Cytochrome c oxidase subunit 5A, mitochondrial (MGAL_10B070597) in Mytilus galloprovincialis [A0A8B6C1B9]

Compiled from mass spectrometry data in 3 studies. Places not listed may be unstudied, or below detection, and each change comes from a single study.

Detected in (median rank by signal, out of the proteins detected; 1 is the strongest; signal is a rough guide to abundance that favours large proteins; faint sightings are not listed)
• gill: rank 630 of 3600 (1 study)
• oocytes: rank 640 of 2700 (1 study)
• hemocytes: rank 450 of 1100 (1 study)